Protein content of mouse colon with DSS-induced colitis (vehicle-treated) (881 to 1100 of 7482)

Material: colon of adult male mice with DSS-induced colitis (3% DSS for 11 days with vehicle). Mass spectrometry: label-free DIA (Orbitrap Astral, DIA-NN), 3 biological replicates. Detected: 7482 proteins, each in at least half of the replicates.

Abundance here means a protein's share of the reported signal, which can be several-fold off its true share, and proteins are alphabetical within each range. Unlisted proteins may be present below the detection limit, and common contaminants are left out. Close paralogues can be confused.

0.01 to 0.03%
Abcf1
Acaa1a
Aco1
Adh5
Adk
Ahcyl2
Aifm1
Akr1b8
Aldh1a1
Aldh4a1
Aldh9a1
Anxa7
Ap1b1
Ap2b1
Ap2m1
Arhgap1
Arl6ip5
Asl
Aspn
Atp5f1e
Baz2a
Bdh1
Blmh
Blvrb
Bpnt1
Btf3
Cand1
Capn1
Cbx3
Cdh2
Ceacam1
Ces1
Ces1f
Chchd3
Ckap5
Clca3b
Clca4b
Cldn3
Clic4
Cnpy2
Colec12
Cpt2
Crot
Ctps2
Ctss
Cttn
Cyrib
Dctn2
Ddx23
Decr1
Dhx9
Dnaja1
Dnajb11
Dnm2
Duox2
Dync1li1
Dynlrb1
Echs1
Eci1
Ecpas
Ehd4
Eif2s1
Eif2s2
Eif3f
Eif3g
Eif3k
Eif5
Elob
Eloc
Emilin1
Eprs1
Ewsr1
Fbp2
Fermt2
Fkbp10
Gars1
Gatd3
Gc
Gipc2
Glod4
Glrx
Glrx3
Gmppb
Gng5
Got1
Grpel1
Gsdmd
Gstm2
H2-Q10
Hexb
Hk2
Hnrnpa0
Hnrnpul2
Hpcal1
Hsbp1
Hsd11b2
Hsd17b12
Hspa2
Ifi47
Ikbkb
Irgm1
Itga1
Itga5
Itgb2
Jak1
Kars1
Kcmf1
Khsrp
Lamc1
Lman1
Lman2
Lypla1
Mapk1
Mat2a
Mcam
Mki67
Mrpl12
Mug1
Myo5b
Nagk
Nampt
Nbas
Nckap1l
Ndufb10
Ndufb11
Ndufb3
Ndufs1
Ndufs2
Ndufs6
Ndufs7
Ndufs8
Ndufv2
Nono
Nup214
Orm2
Oxct1
Pafah1b1
Pafah1b2
Pak2
Parp9
Pcna
Pdcd11
Pdcd6ip
Pds5a
Pfkp
Pgls
Pitpna
Pklr
Pkn1
Ppid
Ppp1ca
Ppp1r12b
Prph
Psma2
Psmb3
Psmb6
Psmb9
Psmc3
Psmc5
Psmd11
Psmd4
Ptpa
Ptpn23
Puf60
Rab18
Rab25
Rac1
Rad23b
Ralb
Rars1
Rhog
Rnpep
Rpl28
Rpl32
Rpl35
Rps24
S100a13
Sarnp
Sdf2l1
Sdhc
Septin2
Septin7
Serbp1
Serpina1b
Serpinb5
Sfxn3
Slc12a2
Slc16a1
Slc25a1
Slc25a11
Slc25a24
Snrpa
Snrpd3
Snrpe
Snrpg
Snu13
Sorbs2
Spcs1
Stmn1
Stt3b
Syne1
Synpo2
Thy1
Timm13
Tm9sf4
Tmed2
Tmod3
Tppp3
Tpr
Tst
Twf1
Txn2
Txndc17
U2af2
Ufm1
Usp4
Usp5
Vamp3
Vps35
Xdh